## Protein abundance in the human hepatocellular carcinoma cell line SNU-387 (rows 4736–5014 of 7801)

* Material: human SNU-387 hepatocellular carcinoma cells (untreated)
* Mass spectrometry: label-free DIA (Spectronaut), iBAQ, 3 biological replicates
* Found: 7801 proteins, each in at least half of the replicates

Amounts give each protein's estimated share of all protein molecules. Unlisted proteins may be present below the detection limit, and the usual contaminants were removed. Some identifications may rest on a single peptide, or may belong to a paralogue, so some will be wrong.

RUNX1: 4 ppm; FBXL8: 4 ppm; SERPING1: 4 ppm; GUF1: 4 ppm; SAP130: 4 ppm; ZDHHC20: 4 ppm; CA3: 4 ppm; HSPB6: 4 ppm; SFT2D3: 4 ppm; NHSL3: 3.9 ppm; KIF13B: 3.9 ppm; KNOP1: 3.9 ppm; TACC3: 3.9 ppm; TMEM19: 3.9 ppm; HDAC3: 3.9 ppm.
PTPRF: 3.9 ppm; KRTCAP2: 3.9 ppm; STAT5A: 3.9 ppm; ATG13: 3.9 ppm; METTL16: 3.9 ppm; USP19: 3.9 ppm; KMT2E: 3.9 ppm; IRAK4: 3.9 ppm; CETN3: 3.9 ppm; GALK2: 3.9 ppm; ACTR5: 3.9 ppm; TDRKH: 3.9 ppm; LYN: 3.9 ppm; MAN2C1: 3.9 ppm; CEP44: 3.9 ppm.
CARD16: 3.9 ppm; PRKAR1B: 3.9 ppm; PCIF1: 3.9 ppm; BORCS7: 3.9 ppm; ARRDC1: 3.9 ppm; AP3B2: 3.9 ppm; SCAF11: 3.9 ppm; RDH10: 3.9 ppm; SPOUT1: 3.9 ppm; LYRM2: 3.9 ppm; CXXC5: 3.9 ppm; SMARCA1: 3.9 ppm; MRM3: 3.9 ppm; VIPAS39: 3.9 ppm; MGAT4B: 3.9 ppm.
CENPV: 3.9 ppm; PEX3: 3.9 ppm; MKNK1: 3.8 ppm; LARS2: 3.8 ppm; SAP30L: 3.8 ppm; GAS6: 3.8 ppm; KATNAL1: 3.8 ppm; ORC5: 3.8 ppm; PARP14: 3.8 ppm; MTX3: 3.8 ppm; METTL3: 3.8 ppm; GRB10: 3.8 ppm; AP4S1: 3.8 ppm; KLF16: 3.8 ppm; TARBP2: 3.8 ppm.
DVL1: 3.8 ppm; TACC2: 3.8 ppm; TRAM1: 3.8 ppm; HSPA4L: 3.8 ppm; TMED8: 3.8 ppm; INCENP: 3.8 ppm; ZCCHC3: 3.8 ppm; NOP9: 3.8 ppm; CCDC127: 3.8 ppm; PLS1: 3.8 ppm; CREG2: 3.8 ppm; ANKZF1: 3.8 ppm; SLU7: 3.8 ppm; MMADHC: 3.8 ppm; MTMR9: 3.8 ppm.
CDCA5: 3.8 ppm; BTD: 3.8 ppm; CCDC88A: 3.8 ppm; EPHA5: 3.8 ppm; APOBEC3C: 3.8 ppm; C8orf33: 3.8 ppm; MTMR12: 3.8 ppm; ITM2C: 3.8 ppm; SDE2: 3.8 ppm; TCEA3: 3.7 ppm; TTK: 3.7 ppm; CDC25B: 3.7 ppm; MAK16: 3.7 ppm; MALSU1: 3.7 ppm; ALG9: 3.7 ppm.
DMAC2L: 3.7 ppm; RABEPK: 3.7 ppm; ESS2: 3.7 ppm; PPP2CA: 3.7 ppm; ZC2HC1A: 3.7 ppm; DMAC2: 3.7 ppm; ZNHIT6: 3.7 ppm; PHF8: 3.7 ppm; LRRC42: 3.7 ppm; COMMD4: 3.7 ppm; SERINC1: 3.7 ppm; USF2: 3.7 ppm; GK: 3.7 ppm; ZMYND11: 3.7 ppm; LRCH4: 3.7 ppm.
WDR43: 3.7 ppm; ANAPC5: 3.7 ppm; FNBP4: 3.7 ppm; LPIN1: 3.7 ppm; NUP42: 3.7 ppm; PDCD2: 3.7 ppm; FRMD6: 3.7 ppm; WBP4: 3.7 ppm; ASAP2: 3.7 ppm; KIF3B: 3.7 ppm; RIOK1: 3.7 ppm; PIK3R1: 3.6 ppm; PYGM: 3.6 ppm; TIMMDC1: 3.6 ppm; MED24: 3.6 ppm.
AMZ2: 3.6 ppm; SNX8: 3.6 ppm; ADAM15: 3.6 ppm; STEEP1: 3.6 ppm; PRXL2C: 3.6 ppm; MIA2: 3.6 ppm; RXRA: 3.6 ppm; SEC14L1: 3.6 ppm; STX3: 3.6 ppm; CENPH: 3.6 ppm; TRIQK: 3.6 ppm, detected in 2 of 3; CNOT4: 3.6 ppm; GTF2H3: 3.6 ppm; SNX30: 3.6 ppm; VPS13A: 3.6 ppm.
CLU: 3.6 ppm; MGMT: 3.6 ppm; PPP1R12C: 3.6 ppm; POLR1F: 3.6 ppm; SCAF1: 3.6 ppm; MTA1: 3.6 ppm; RIOX1: 3.6 ppm; LPGAT1: 3.6 ppm; RLIG1: 3.6 ppm; PARD3: 3.6 ppm; ZC3H7A: 3.6 ppm; POGZ: 3.6 ppm; FANCI: 3.6 ppm; MED10: 3.6 ppm; NDRG2: 3.6 ppm.
PHIP: 3.6 ppm; DCAF6: 3.6 ppm; KIF1B: 3.6 ppm; NUP188: 3.6 ppm; CKAP2L: 3.6 ppm; RAP1GAP2: 3.6 ppm; BRD2: 3.6 ppm; MTM1: 3.5 ppm; TMCO4: 3.5 ppm; POLR1B: 3.5 ppm; TBC1D20: 3.5 ppm; AURKB: 3.5 ppm; RUFY2: 3.5 ppm; BCL9L: 3.5 ppm; ZNF346: 3.5 ppm.
DNAJC21: 3.5 ppm; RMND1: 3.5 ppm; BMP2K: 3.5 ppm; CAPN5: 3.5 ppm; SLC39A10: 3.5 ppm; ARAP3: 3.5 ppm; PLXNA1: 3.5 ppm; TAF6: 3.5 ppm; ARMC9: 3.5 ppm; ABCC1: 3.5 ppm; ARMCX1: 3.5 ppm; ELOA: 3.5 ppm; TBC1D8B: 3.5 ppm; FDX2: 3.5 ppm; KNSTRN: 3.5 ppm.
MAN1A2: 3.5 ppm; UEVLD: 3.5 ppm; F11R: 3.5 ppm; IP6K1: 3.5 ppm; KIF1C: 3.5 ppm; DDX52: 3.5 ppm; ZC3H7B: 3.5 ppm; FRA10AC1: 3.5 ppm; MAPKAPK3: 3.5 ppm; ARHGAP24: 3.5 ppm; TRIM27: 3.5 ppm; MELTF: 3.5 ppm; MNAT1: 3.5 ppm; NFKBIA: 3.5 ppm; SLC33A1: 3.5 ppm.
HAUS6: 3.5 ppm; MLST8: 3.5 ppm; CDH13: 3.5 ppm; FERMT1: 3.5 ppm; TSPAN15: 3.5 ppm; SOX9: 3.5 ppm; MIF4GD: 3.5 ppm; TUBGCP4: 3.5 ppm; NCOA2: 3.5 ppm; IRAK2: 3.4 ppm; SCARB1: 3.4 ppm; DENND4C: 3.4 ppm; MTG1: 3.4 ppm; C19orf12: 3.4 ppm; SRBD1: 3.4 ppm.
THBS4: 3.4 ppm; RELL1: 3.4 ppm; TIMM8B: 3.4 ppm; BICD1: 3.4 ppm; TRAF2: 3.4 ppm; TMEM222: 3.4 ppm; ELF1: 3.4 ppm; ZNF24: 3.4 ppm; MLKL: 3.4 ppm; RIPK4: 3.4 ppm; STARD10: 3.4 ppm; WDR45: 3.4 ppm; STAG1: 3.4 ppm; VARS2: 3.4 ppm; ARRB2: 3.4 ppm.
COA1: 3.4 ppm; TANK: 3.4 ppm; AFF4: 3.4 ppm; GLA: 3.4 ppm; CRTC2: 3.4 ppm; AFM: 3.4 ppm; AKAP9: 3.4 ppm; RGS19: 3.4 ppm; FBXO30: 3.4 ppm; CDC42BPA: 3.4 ppm; RPAP1: 3.4 ppm; TSEN2: 3.4 ppm; WDR62: 3.4 ppm; MTMR2: 3.4 ppm; FAR1: 3.4 ppm.
FMNL3: 3.4 ppm; UTP4: 3.4 ppm; ZBTB7A: 3.4 ppm; SMIM13: 3.4 ppm; CWC25: 3.3 ppm; RBM19: 3.3 ppm; FAM50B: 3.3 ppm; DUS3L: 3.3 ppm; ADAM17: 3.3 ppm; HAUS5: 3.3 ppm; CCNT1: 3.3 ppm; SQLE: 3.3 ppm; SMIM26: 3.3 ppm; TLE3: 3.3 ppm; SLC39A11: 3.3 ppm.
ITPK1: 3.3 ppm; STK17A: 3.3 ppm; ALG12: 3.3 ppm; TOR1B: 3.3 ppm; NDUFAF1: 3.3 ppm; ZMIZ2: 3.3 ppm; CKAP2: 3.3 ppm; CHPF2: 3.3 ppm; PET100: 3.3 ppm, detected in 2 of 3; UQCC1: 3.3 ppm; LRRK1: 3.3 ppm; SNCG: 3.3 ppm; C1orf43: 3.3 ppm; PTP4A2: 3.3 ppm; POLR3K: 3.3 ppm.
BCLAF3: 3.3 ppm; ROR1: 3.3 ppm; KIF23: 3.3 ppm; AKAP11: 3.3 ppm; SORBS2: 3.3 ppm; TNPO2: 3.3 ppm; DDX28: 3.3 ppm; GMEB2: 3.3 ppm; BCL2L2: 3.3 ppm.